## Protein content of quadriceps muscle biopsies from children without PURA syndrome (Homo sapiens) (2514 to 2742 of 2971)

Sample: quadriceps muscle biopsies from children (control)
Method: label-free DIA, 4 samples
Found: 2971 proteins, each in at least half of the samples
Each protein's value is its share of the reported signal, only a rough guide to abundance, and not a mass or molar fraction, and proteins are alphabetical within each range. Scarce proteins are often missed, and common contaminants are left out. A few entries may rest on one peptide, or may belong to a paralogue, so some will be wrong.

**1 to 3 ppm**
ABCF2
ABCF3
ACHE
AKR1C3
ANKFY1
AP1S2
AP3S1
APOC1
ARAF
ARFGAP2
ARHGAP17
ARMCX3
ARPC1B
ARPC5
ATG4B
ATG7
ATP6V0D1
ATP6V1F
BASP1
BPNT2
BTD
C8B
CARS2
CASTOR2
CCAR2
CD14
CDK5RAP3
CEPT1
CLIC4
COMTD1
CPOX
CSPG4
CYP27A1
DBN1
DDX42
DHODH
DNAJB1
DPP7
DPP9
DRG1
DYNLT1
EEA1
EEF1E1
EIF3M
EIF4EBP1
EIF5B
EMC10
EXOC2
F12
FAM114A2
FAM50A
FCGRT
FKBP10
FLAD1
FNDC1
GCA
GLG1
GNPAT
GOLT1B
GPT2
GPX7
GUSB
HDLBP
HMCN2
HNRNPF
HOMER1
HSPA12A
IFI16
IGLV3-16/IGLV3-25/IGLV3-27
IGLV3-19
ILVBL
ITGAV
KLHL22
LBR
LGALS3BP
LSM4
MACF1
MAN2C1
MAP1S
MARCHF5
MARCKSL1
MFF
MMGT1
MMRN2
MPDU1
MPP1
MRC2
MRPL11
MRPL13
MRPL16
MRPL18
MRPL28
MRPL32
MRPL34
MRPL4
MRPS18B
MRPS28
MTCH1
MTREX
MVB12B
MX1
MYLK3
MYO1B
MYOF
NAA25
NADK2
NAPG
NCALD
NDUFAF3
NDUFAF4
NEK7
NGLY1
NMNAT1
NMNAT3
NOS1
NSUN2
NUCB2
NUDT19
NUP107
NUP133
NUP153
NUP43
NUP93
OSBPL11
OSBPL9
OSTC
OTUD6B
PCNA
PDE4D
PDS5B
PDXP
PELO
PHYKPL
PIGK
PITRM1
PLCL1
PML
POFUT1
PPIL3
PPM1F
PPP1R12A
PPP6C
PRNP
PSMB8
PSMB9
PSMD10
PSPC1
PTBP2
PTPMT1
PTPN23
PTRH2
PXDN
PXN
PYM1
QNG1
RABGGTB
RABL6
RANGAP1
RCSD1
RDH13
RETREG3
REXO2
RFTN1
RHOT1
RRBP1
RWDD4
SAE1
SCAMP3
SCN4A
SCO2
SEC23IP
SEC62
SEPHS1
SF3A1
SFXN4
SKIC2
SKIC3
SLC12A2
SLC25A6
SLC2A5
SNRNP40
SNRPB2
SPAG9
SPCS1
SPR
SRPX
SRSF5
SSR1
SSR4
STK26
STX12
STYXL2
SULT1A1
SUPT16H
SYNGR1
TANGO2
TARS3
TAX1BP3
TBC1D24
TBC1D4
TGFB1I1
THTPA
THUMPD1
TIMM23
TM7SF2
TMEM14C
TMEM258
TNFAIP2
TNS2
TOP2B
TRAPPC3
TRIM25
TRMT10C
TTC38
TUBAL3
U2AF1
UBA6
UBE4A
UBFD1
UMPS
UPF1
UROD
USP7
VPS13C
VPS51
VWA8
XPO7
YES1
ZBTB8OS